## CHLRE_07g338050v5 – Uncharacterized protein in Chlamydomonas reinhardtii

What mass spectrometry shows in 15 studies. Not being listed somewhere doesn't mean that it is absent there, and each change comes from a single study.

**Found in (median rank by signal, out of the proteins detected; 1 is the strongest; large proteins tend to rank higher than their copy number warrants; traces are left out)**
- cultured cells | #190 of 2600 (12 studies, middle half 180 to 240)

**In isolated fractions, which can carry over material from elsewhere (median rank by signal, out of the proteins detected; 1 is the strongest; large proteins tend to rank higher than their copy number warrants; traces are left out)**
- cultured cells, thylakoid membranes | #47 of 1300 (1 study)
- cultured cells, thylakoids | #98 of 2200 (1 study)
- cultured cells, membranes | #140 of 1800 (1 study)